**ATP1A3 Sodium/potassium-transporting ATPase subunit alpha-3, Homo sapiens [P13637] (entries 1 to 209 of 418)**

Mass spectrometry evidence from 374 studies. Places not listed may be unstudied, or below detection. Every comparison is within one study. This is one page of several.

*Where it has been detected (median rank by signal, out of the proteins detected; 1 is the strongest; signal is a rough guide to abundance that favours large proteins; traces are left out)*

hippocampal graft (Homo sapiens with Mus musculus)  no. 4 of 7600 (1 study)
CA1 region of hippocampus  no. 18 of 5300 (1 study)
perirhinal cortex  no. 19 of 4900 (1 study)
entorhinal cortex  no. 21 of 4800 (1 study)
cerebral cortex  no. 32 of 4600 (6 studies, 10 to 120)
hippocampus  no. 34 of 4100 (4 studies, 16 to 60)
parietal cortex  no. 33 of 3700 (1 study)
prefrontal cortex  no. 25 of 1600 (3 studies, 16 to 580)
brain  no. 41 of 4300 (6 studies, 6 to 550)
substantia nigra  no. 36 of 3200 (4 studies, 8 to 89)
frontal cortex  no. 40 of 3500 (6 studies, 6 to 140)
cerebellum  no. 42 of 3700 (5 studies, 19 to 79)
occipital cortex  no. 47 of 3800 (1 study)
sensorimotor cortex  no. 49 of 3200 (1 study)
temporal cortex  no. 66 of 4800 (2 studies, 64 to 67)
brainstem  no. 64 of 4000 (1 study)
retina  no. 65 of 4100 (2 studies, 41 to 89)
medulla oblongata  no. 55 of 2900 (1 study)
middle temporal gyrus  no. 61 of 3200 (1 study)
spinal cord  no. 35 of 820 (1 study)
temporal lobe  no. 75 of 3800 (1 study)
glioblastoma tumor  no. 69 of 3100 (1 study)
dorsolateral prefrontal cortex  no. 67 of 2800 (1 study)
white matter  no. 58 of 2000 (6 studies, 27 to 240)
Purkinje cells  no. 79 of 3400 (1 study)
iPSC-derived dopaminergic neurons  no. 150 of 8800 (1 study)
midbrain organoids  no. 130 of 4400 (2 studies, 84 to 170)
cerebellar cortex  no. 66 of 1100 (2 studies, 19 to 110)
iPSC-derived neurons  no. 160 of 6800 (6 studies, 47 to 560)
subplate  no. 58 of 830 (1 study)
pluripotent stem cell-derived neurons  no. 130 of 4100 (1 study)
iPSC-derived cortical neurons  no. 150 of 5500 (2 studies, 7 to 300)
olfactory bulb  no. 120 of 3000 (2 studies, 59 to 180)
BE(2)-C cells  no. 190 of 7400 (1 study)
iPSC-derived neural cells  no. 200 of 8300 (1 study)
cortical neurons  no. 110 of 2200 (1 study)
induced neurons  no. 180 of 5900 (5 studies, 23 to 310)
motor cortex  no. 130 of 3000 (1 study)
cerebellar white matter  no. 75 of 890 (1 study)
paraganglioma  no. 150 of 3500 (1 study)
dentate gyrus  no. 180 of 4900 (1 study)
high-grade glioma  no. 190 of 3500 (2 studies, 170 to 220)
amygdala  no. 140 of 1700 (1 study)
Flp-In T-REx 293 cells  no. 320 of 8300 (1 study)
iPSC-derived midbrain dopaminergic neurons  no. 310 of 6800 (2 studies, 140 to 480)
trophectoderm-like cells  no. 360 of 8600 (1 study)
left atrium  no. 280 of 5300 (1 study)
striatum  no. 120 of 840 (1 study)
brain parenchyma  no. 100 of 570 (1 study)
interventricular septum  no. 320 of 5400 (1 study)
HT-29 cells  no. 430 of 9100 (3 studies, 340 to 4400)
right ventricle myocardium  no. 260 of 2600 (1 study)
right atrium  no. 370 of 5200 (2 studies, 260 to 490)
cortical organoids  no. 360 of 4800 (5 studies, 110 to 450)
adrenal gland  no. 320 of 3600 (1 study)
heart  no. 330 of 3500 (4 studies, 230 to 1800)
left ventricle  no. 460 of 5600 (4 studies, 190 to 760)
brain capillary  no. 130 of 390 (1 study)
aortic smooth muscle cells  no. 470 of 5300 (1 study)
left ventricle myocardium  no. 340 of 2700 (2 studies, 280 to 400)
glioblastoma  no. 320 of 2300 (5 studies, 110 to 800)
thyroid  no. 310 of 2100 (2 studies, 300 to 310)
iPSC-derived neuronal cells  no. 620 of 7600 (1 study)
LUHMES cells  no. 490 of 4700 (2 studies, 410 to 570)
pluripotent stem cells  no. 540 of 5600 (1 study)
head and neck squamous cell carcinoma tumor  no. 720 of 9200 (1 study)
dorsal subventricular zone  no. 210 of 770 (1 study)
ACH-3P cells  no. 390 of 2600 (1 study)
NB1 cells  no. 730 of 8300 (2 studies, 510 to 950)
Caki-1 cells  no. 380 of 2200 (1 study)
SEM cells  no. 730 of 8100 (1 study)
endometrium  no. 510 of 4000 (1 study)
KCNR cells  no. 790 of 8700 (1 study)
heart left ventricle  no. 490 of 3100 (5 studies, 320 to 780)
frontal lobe  no. 480 of 3000 (1 study)
appendix  no. 410 of 2000 (1 study)
pheochromocytoma cells  no. 560 of 3600 (1 study)
differentiated neural progenitor cells  no. 720 of 5900 (1 study)
medial ganglionic eminence  no. 260 of 760 (1 study)
retinal pigment epithelium  no. 820 of 7100 (1 study)
Mast97 cells  no. 920 of 8700 (1 study)
temporal artery  no. 650 of 4200 (1 study)
lateral ganglionic eminence  no. 280 of 770 (1 study)
MAST109 cells  no. 970 of 8700 (1 study)
pancreatic neuroendocrine neoplasm  no. 900 of 7000 (1 study)
iPSC-derived retinal pigment epithelium  no. 960 of 7600 (1 study)
tonsil  no. 540 of 2200 (1 study)
786-O cells  no. 480 of 1600 (1 study)
right atrial appendage  no. 740 of 3900 (1 study)
myocardium  no. 640 of 2800 (1 study)
SH-SY5Y cells  no. 1000 of 7300 (12 studies, middle half 530 to 1600)
iPSC-derived cardioids  no. 820 of 4600 (1 study)
medulloblastoma  no. 1100 of 7700 (2 studies, 1000 to 1100)
medulloblastoma tumor  no. 1200 of 8300 (1 study)
lymphoma cell lines  no. 1200 of 9100 (1 study)
HFFF-TERT fibroblasts (Homo sapiens with Human betaherpesvirus 5)  no. 1100 of 7000 (2 studies, 850 to 1400)
IMR-32 cells  no. 760 of 3200 (1 study)
cerebral organoids  no. 1000 of 5700 (8 studies, middle half 470 to 1300)
RS4;11 cells  no. 1100 of 5800 (1 study)
sperm  no. 890 of 4000 (7 studies, 280 to 1300)
anus  no. 750 of 2600 (1 study)
fibroblasts (Homo sapiens with Human betaherpesvirus 5)  no. 1300 of 6900 (1 study)
epiretinal membrane  no. 530 of 1200 (1 study)
D283 Med cells  no. 1600 of 9600 (1 study)
testis  no. 750 of 2000 (1 study)
TT cells  no. 1500 of 8100 (1 study)
craniopharyngioma  no. 1100 of 3600 (1 study)
induced pluripotent stem cells  no. 1600 of 7700 (11 studies, middle half 340 to 3600)
lung  no. 1400 of 5600 (2 studies, 600 to 2200)
premotor cortex  no. 1200 of 3700 (1 study)
HFFF-TERT fibroblasts (Homo sapiens with Vaccinia virus)  no. 1600 of 6900 (2 studies, 1500 to 1700)
brain organoids (Homo sapiens with Oropouche virus)  no. 1400 of 5200 (1 study)
Merkel cell carcinoma xenograft tumor (Homo sapiens with Mus musculus)  no. 2100 of 11000 (1 study)
AMO-1 cells  no. 1300 of 3900 (2 studies, 460 to 2100)
LGG275 astrocytoma cells  no. 1500 of 5300 (1 study)
occipital artery  no. 1300 of 4200 (1 study)
neurons  no. 1500 of 5800 (1 study)
embryoid bodies  no. 2000 of 9500 (1 study)
hCMEC/D3 cells  no. 1200 of 3200 (1 study)
iPSC-derived endothelial cells  no. 1700 of 6700 (1 study)
meninges  no. 1100 of 2800 (2 studies, 99 to 2100)
KM12 cells  no. 1400 of 4300 (1 study)
Ramos cells  no. 1700 of 6600 (3 studies, 1400 to 2300)
embryonic stem cells  no. 2000 of 9000 (3 studies, 540 to 4100)
KG-1a cells  no. 1700 of 6000 (1 study)
HFFF-TERT fibroblasts  no. 1800 of 6900 (2 studies, 1800 to 1900)
NALM-6 cells  no. 2000 of 8100 (1 study)
SK-N-SH cells  no. 1300 of 3300 (1 study)
SK-N-BE(2) cells (Homo sapiens with Human alphaherpesvirus 3)  no. 1700 of 5600 (1 study)
fibroblasts (Homo sapiens with human cytomegalovirus)  no. 1900 of 6600 (1 study)
cerebrospinal fluid  no. 830 of 1200 (3 studies, 250 to 920)
telencephalic organoids  no. 1900 of 5900 (1 study)
SK-N-SH cells (Homo sapiens with Japanese encephalitis virus)  no. 1400 of 3200 (1 study)
ME-1 cells  no. 1900 of 5800 (1 study)
stem cell-derived cerebral organoids  no. 1900 of 5600 (1 study)
naive pluripotent stem cells  no. 1700 of 4300 (1 study)
OCI-Ly1 cells  no. 2300 of 7900 (1 study)
SK-N-BE(2)-C cells  no. 1800 of 4700 (1 study)
double-positive cells  no. 2000 of 5800 (1 study)
peripheral blood leukocytes  no. 1700 of 4100 (1 study)
SK-N-SH cells (Homo sapiens with West Nile virus)  no. 1500 of 3200 (1 study)
iPSC-derived cardiomyocytes  no. 1800 of 4600 (4 studies, 1100 to 5500)
prostate cancer cells  no. 2500 of 8400 (2 studies, 140 to 4900)
1321N1 cells  no. 2900 of 11000 (1 study)
HFFF-TERT fibroblasts (Homo sapiens with human cytomegalovirus)  no. 2100 of 5800 (1 study)
JeKo-1 cells  no. 2100 of 5500 (1 study)
trigeminal ganglion  no. 1400 of 2300 (1 study)
NCI-H660 cells  no. 2800 of 9500 (1 study)
SK-N-BE(2) cells  no. 2400 of 6600 (2 studies, 2000 to 2700)
H441 cells  no. 2600 of 7700 (2 studies, 2400 to 2900)
HEK293T cells (Homo sapiens with Severe acute respiratory syndrome coronavirus 2)  no. 2200 of 5200 (1 study)
KM12C cells  no. 2500 of 6800 (1 study)
brainstem organoids  no. 1700 of 3000 (1 study)
PeTa cells  no. 2000 of 3700 (1 study)
MOLT-4 cells  no. 2300 of 5000 (1 study)
VCaP cells  no. 2600 of 6300 (2 studies, 2200 to 2900)
THP-1 macrophages (Homo sapiens with Vaccinia virus)  no. 2800 of 7200 (1 study)
KYSE-270 cells  no. 3100 of 8300 (1 study)
OCI cells  no. 1900 of 2900 (1 study)
Jurkat cells  no. 2900 of 6700 (12 studies, middle half 2400 to 3300)
HEL cells  no. 2700 of 5500 (1 study)
RD cells  no. 3200 of 7700 (2 studies, 2900 to 3500)
DLD-1 cells  no. 3500 of 9300 (2 studies, 2300 to 4800)
neural progenitor cells  no. 3000 of 6500 (4 studies, 620 to 4700)
PEER cells  no. 2100 of 3400 (1 study)
T-REx-293 cells  no. 3500 of 8900 (1 study)
SW480 cells  no. 3100 of 6900 (5 studies, 380 to 5700)
skull  no. 2700 of 5100 (1 study)
HEK293 cells  no. 3100 of 6800 (11 studies, middle half 1500 to 4100)
THP-1 macrophages  no. 3200 of 7100 (1 study)
NBL-S cells  no. 2400 of 3900 (1 study)
U937 cells  no. 3200 of 6800 (2 studies, 2200 to 4200)
H1299 cells  no. 3400 of 7500 (2 studies, 2600 to 4200)
MV4-11 cells  no. 3300 of 6700 (4 studies, 2700 to 4100)
neural stem cells  no. 3800 of 8400 (2 studies, 2100 to 5600)
cardiac organoids  no. 3000 of 5000 (2 studies, 1700 to 4300)
HEK293 Flp-In cells  no. 3900 of 8400 (1 study)
KBM-7 cells  no. 3700 of 7500 (1 study)
melanoma cells  no. 3800 of 7400 (1 study)
HCT116 cells  no. 3700 of 7300 (12 studies, middle half 2900 to 4400)
PC-3 cells  no. 3500 of 6400 (3 studies, 1100 to 3800)
U2OS cells  no. 4200 of 8700 (3 studies, 1700 to 5400)
thoracic aorta  no. 3800 of 6800 (1 study)
RC-K8 cells  no. 4200 of 7800 (1 study)
HMy2.C1R cells  no. 4200 of 7700 (1 study)
anterior lens capsule  no. 3500 of 5500 (1 study)
HAP1 cells  no. 4000 of 7100 (7 studies, 2300 to 5100)
mesenchymal stem cells  no. 4200 of 7500 (1 study)
choroid plexus organoids  no. 3900 of 6300 (1 study)
COR-L24 cells  no. 4600 of 8500 (1 study)
TEX cells  no. 4200 of 6800 (1 study)
Huh7 cells  no. 4800 of 9000 (2 studies, 3200 to 6400)
RKO cells  no. 4300 of 7000 (1 study)
SET-2 cells  no. 4100 of 5900 (1 study)
NCI-H2030 cells  no. 4800 of 7900 (1 study)
hTERT RPE-1 cells  no. 4900 of 7800 (2 studies, 4200 to 5600)
A549 cells (Homo sapiens with Influenza A virus)  no. 5400 of 8600 (1 study)
OPM-2 cells  no. 5300 of 8100 (1 study)
HMC3 cells  no. 5500 of 8200 (1 study)
mammary xenograft tumor (Homo sapiens with Mus musculus)  no. 5500 of 8100 (1 study)
NCI-H929 cells  no. 5700 of 8500 (1 study)
PSN1 cells  no. 5900 of 8900 (1 study)
foreskin fibroblasts  no. 6000 of 9000 (1 study)
A375 cells  no. 6000 of 9000 (1 study)
SNU-C5 cells (Homo sapiens with Escherichia coli)  no. 6200 of 9100 (1 study)
MDA-MB-468 cells  no. 7200 of 11000 (1 study)

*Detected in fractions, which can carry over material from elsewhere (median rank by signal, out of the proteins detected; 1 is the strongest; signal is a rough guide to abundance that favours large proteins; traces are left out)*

white matter, extracellular vesicles  no. 11 of 3500 (1 study)
brain white matter, myelin  no. 13 of 4600 (1 study)
prefrontal cortex, large extracellular vesicles  no. 9 of 1100 (1 study)